Phosphoethanolamine (entries 1 to 220 of 441)

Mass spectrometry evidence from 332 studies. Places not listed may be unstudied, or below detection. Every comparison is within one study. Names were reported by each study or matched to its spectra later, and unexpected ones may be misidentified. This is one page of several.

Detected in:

- blood plasma (Homo sapiens) | 34 studies
- liver (Mus musculus) | 34 studies
- blood serum (Mus musculus) | 21 studies
- heart (Mus musculus) | 15 studies
- blood plasma (Mus musculus) | 14 studies
- kidney (Mus musculus) | 10 studies
- urine (Homo sapiens) | 9 studies
- blood serum (Homo sapiens) | 9 studies
- gastrocnemius muscle (Mus musculus) | 8 studies
- K562 cells (Homo sapiens) | 7 studies
- lung (Mus musculus) | 7 studies
- brain (Mus musculus) | 6 studies
- cerebrospinal fluid (Mus musculus) | 6 studies
- cerebrospinal fluid (Homo sapiens) | 5 studies
- spleen (Mus musculus) | 5 studies
- liver (Rattus norvegicus) | 5 studies
- liver (Homo sapiens) | 4 studies
- skeletal muscle (Mus musculus) | 4 studies
- bone marrow-derived macrophages (Mus musculus) | 4 studies
- heart (Rattus norvegicus) | 4 studies
- blood plasma (Rattus norvegicus) | 4 studies
- skeletal muscle (Bos taurus) | 3 studies
- cultured cells (Escherichia coli) | 3 studies
- left ventricle (Homo sapiens) | 3 studies
- urine (Mus musculus) | 3 studies
- retina (Mus musculus) | 3 studies
- hippocampus (Mus musculus) | 3 studies
- hippocampus (Rattus norvegicus) | 3 studies
- leaf (Arabidopsis thaliana) | 2 studies
- L1 larva (Caenorhabditis elegans) | 2 studies
- pancreas (Homo sapiens) | 2 studies
- induced neurons (Homo sapiens) | 2 studies
- PC-3 cells (Homo sapiens) | 2 studies
- saliva (Homo sapiens) | 2 studies
- breast milk (Homo sapiens) | 2 studies
- U2OS cells (Homo sapiens) | 2 studies
- blood (Homo sapiens) | 2 studies
- cerebellum (Homo sapiens) | 2 studies
- MDA-MB-231 cells (Homo sapiens) | 2 studies
- HEK293T cells (Homo sapiens) | 2 studies
- HEK293 cells (Homo sapiens) | 2 studies
- A549 cells (Homo sapiens) | 2 studies
- SEM cells (Homo sapiens) | 2 studies
- placenta (Mus musculus) | 2 studies
- CD8+ T cells (Mus musculus) | 2 studies
- peritoneal macrophages (Mus musculus) | 2 studies
- colon (Mus musculus) | 2 studies
- small intestine (Mus musculus) | 2 studies
- frontal cortex (Mus musculus) | 2 studies
- brain (Rattus norvegicus) | 2 studies
- right ventricle (Rattus norvegicus) | 2 studies
- lung (Rattus norvegicus) | 2 studies
- cultured cells (Acinetobacter johnsonii) | 1 study
- cultured cells (Acinetobacter radioresistens) | 1 study
- edible part (Allium cepa) | 1 study
- whole animal (Aphaenogaster picea) | 1 study
- seedling shoots (Arabidopsis thaliana) | 1 study
- inflorescence (Arabidopsis thaliana) | 1 study
- root (Arabidopsis thaliana) | 1 study
- cultured cells (Auxenochlorella protothecoides) | 1 study
- edible part (Beta vulgaris) | 1 study
- blood plasma (Bos taurus) | 1 study
- uterine fluid (Bos taurus) | 1 study
- whole animal (Caenorhabditis elegans) | 1 study
- duodenum (Canis lupus familiaris) | 1 study
- ileum (Canis lupus familiaris) | 1 study
- colon (Canis lupus familiaris) | 1 study
- rectum (Canis lupus familiaris) | 1 study
- biceps femoris muscle (Canis lupus familiaris) | 1 study
- long digital extensor muscle (Canis lupus familiaris) | 1 study
- blood serum (Canis lupus familiaris) | 1 study
- MDCK cells (Canis lupus familiaris) | 1 study
- blood plasma (Capra hircus) | 1 study
- milk (Capra hircus) | 1 study
- edible part (Capsicum annuum) | 1 study
- cultured cells (Chlamydomonas reinhardtii) | 1 study
- mother bulb (Corydalis yanhusuo) | 1 study
- son bulb (Corydalis yanhusuo) | 1 study
- embryo (Danio rerio) | 1 study
- larva (Danio rerio) | 1 study
- brain (Danio rerio) | 1 study
- eye (Danio rerio) | 1 study
- fin (Danio rerio) | 1 study
- heart (Danio rerio) | 1 study
- intestine (Danio rerio) | 1 study
- liver (Danio rerio) | 1 study
- muscle (Danio rerio) | 1 study
- blood serum (Danio rerio) | 1 study
- edible part (Daucus carota) | 1 study
- whole body (Drosophila melanogaster) | 1 study
- head (Drosophila melanogaster) | 1 study
- larva (Drosophila melanogaster) | 1 study
- feces (Felis catus) | 1 study
- edible part (Fragaria x ananassa) | 1 study
- fruit (Fragaria x ananassa) | 1 study
- edible part (Glycine max) | 1 study
- latex (Hevea brasiliensis) | 1 study
- scalp (Homo sapiens) | 1 study
- AML cell lines (Homo sapiens) | 1 study
- keratinocytes (Homo sapiens) | 1 study
- melanoma cells (Homo sapiens) | 1 study
- sputum (Homo sapiens) | 1 study
- fibroblasts (Homo sapiens) | 1 study
- bone marrow plasma (Homo sapiens) | 1 study
- pancreatic cyst fluid (Homo sapiens) | 1 study
- HT-29 cells (Homo sapiens) | 1 study
- skeletal muscle (Homo sapiens) | 1 study
- skin fibroblasts (Homo sapiens) | 1 study
- cord blood plasma (Homo sapiens) | 1 study
- blood serum (Homo sapiens with Plasmodium falciparum) | 1 study
- MCF7 cells (Homo sapiens) | 1 study
- NCI/ADR-RES cells (Homo sapiens) | 1 study
- red blood cells (Homo sapiens) | 1 study
- feces (Homo sapiens) | 1 study
- HK-2 cells (Homo sapiens) | 1 study
- 786-M2A cells (Homo sapiens) | 1 study
- HOG cells (Homo sapiens) | 1 study
- midbrain organoids (Homo sapiens) | 1 study
- neutrophils (Homo sapiens) | 1 study
- fallopian tube epithelial cells (Homo sapiens) | 1 study
- ovarian cancer cells (Homo sapiens) | 1 study
- UOK262 cells (Homo sapiens) | 1 study
- inferior temporal gyrus (Homo sapiens) | 1 study
- prostate tumor xenograft (Homo sapiens with Mus musculus) | 1 study
- esophagus (Homo sapiens) | 1 study
- rectal tumor (Homo sapiens) | 1 study
- KURAMOCHI cells (Homo sapiens) | 1 study
- JHOC-5 cells (Homo sapiens) | 1 study
- pulmonary artery smooth muscle cells (Homo sapiens) | 1 study
- MDA-MB-453 cells (Homo sapiens) | 1 study
- lymphoblastoid cells (Homo sapiens) | 1 study
- red blood cells (Homo sapiens with Plasmodium falciparum) | 1 study
- CAR-T cells (Homo sapiens) | 1 study
- platelets (Homo sapiens) | 1 study
- natural killer cells (Homo sapiens) | 1 study
- IMR-90 cells (Homo sapiens) | 1 study
- clear cell renal cell carcinoma (Homo sapiens) | 1 study
- kidney (Homo sapiens) | 1 study
- right atrium (Homo sapiens) | 1 study
- right ventricle (Homo sapiens) | 1 study
- lymphoblastoid cell lines (Homo sapiens) | 1 study
- neural progenitor cells (Homo sapiens) | 1 study
- iPSC-derived neural progenitor cells (Homo sapiens) | 1 study
- iPSC-derived forebrain neurons (Homo sapiens) | 1 study
- iPSC-derived forebrain excitatory neurons (Homo sapiens) | 1 study
- MDS-L cells (Homo sapiens) | 1 study
- SEM cells from CNS (Homo sapiens) | 1 study
- glioma stem cells (Homo sapiens) | 1 study
- edible part (Lactuca sativa) | 1 study
- leaf (Lactuca sativa) | 1 study
- edible part (Malus domestica) | 1 study
- fruit (Malus domestica) | 1 study
- pupa (Megachile rotundata) | 1 study
- brain (Mesocricetus auratus) | 1 study
- juvenile (Metacarcinus magister) | 1 study
- blood plasma (Mirounga angustirostris) | 1 study
- cultured cells (Mortierella alpina) | 1 study
- bone marrow (Mus musculus) | 1 study
- hindbrain (Mus musculus) | 1 study
- NIH-3T3 cells (Mus musculus) | 1 study
- hypothalamus (Mus musculus) | 1 study
- nucleus accumbens (Mus musculus) | 1 study
- heart left ventricle (Mus musculus) | 1 study
- tumor interstitial fluid (Mus musculus) | 1 study
- blood (Mus musculus) | 1 study
- kidney cortex (Mus musculus) | 1 study
- feces (Mus musculus) | 1 study
- small intestine contents (Mus musculus) | 1 study
- cecal contents (Mus musculus with Clostridium sporogenes) | 1 study
- feces (Mus musculus with Clostridium sporogenes) | 1 study
- cecal contents (Mus musculus with Bacteroides thetaiotaomicron with Clostridium sporogenes with Escherichia coli) | 1 study
- cecal contents (Mus musculus with Bacteroides thetaiotaomicron with Clostridium sporogenes with Escherichia coli with Clostridioides difficile) | 1 study
- urine (Mus musculus with Anaerostipes sp.) | 1 study
- urine (Mus musculus with Citrobacter portucalensis) | 1 study
- blood plasma (Mus musculus with Plasmodium chabaudi) | 1 study
- podocytes (Mus musculus) | 1 study
- retinal pigment epithelium (Mus musculus) | 1 study
- brown adipose tissue (Mus musculus) | 1 study
- macrophages (Mus musculus) | 1 study
- macrophages (Mus musculus with Homo sapiens) | 1 study
- peritoneal macrophages (Mus musculus with Homo sapiens) | 1 study
- red blood cells (Mus musculus) | 1 study
- duodenum (Mus musculus) | 1 study
- 4T1 cells (Mus musculus) | 1 study
- tumor-infiltrating neutrophils (Mus musculus) | 1 study
- intestinal epithelial cells (Mus musculus) | 1 study
- heart ventricle (Mus musculus) | 1 study
- subcutaneous adipose tissue (Mus musculus) | 1 study
- mesenchymal stem cells (Mus musculus) | 1 study
- spleen B cells (Mus musculus) | 1 study
- hypothalamus neurons (Mus musculus) | 1 study
- blood CD8+ T cells (Mus musculus) | 1 study
- spleen and lymph node CD8+ T cells (Mus musculus) | 1 study
- choroid plexus (Mus musculus) | 1 study
- peripheral blood mononuclear cells (Mus musculus) | 1 study
- spleen macrophages (Mus musculus) | 1 study
- liver macrophages (Mus musculus) | 1 study
- cultured kidney cells (Mus musculus) | 1 study
- fetal brain (Mus musculus) | 1 study
- fetal heart (Mus musculus) | 1 study
- fetal liver (Mus musculus) | 1 study
- MEL cells (Mus musculus) | 1 study
- cecum (Mus musculus) | 1 study
- embryonic liver (Mus musculus) | 1 study
- embryonic cerebrospinal fluid (Mus musculus) | 1 study
- colon mucosa (Mus musculus) | 1 study
- extraocular muscle (Mus musculus) | 1 study
- quadriceps muscle (Mus musculus) | 1 study
- CAR-T cells (Mus musculus) | 1 study
- bladder (Mus musculus) | 1 study
- pancreas (Mus musculus) | 1 study
- thymus (Mus musculus) | 1 study
- tongue (Mus musculus) | 1 study
- cortex (Mus musculus) | 1 study
- stomach contents (Mus musculus) | 1 study
- proximal small intestine contents (Mus musculus) | 1 study
- mid small intestine contents (Mus musculus) | 1 study
- distal small intestine contents (Mus musculus) | 1 study
- white adipose tissue (Mus musculus) | 1 study
- amygdala (Mus musculus) | 1 study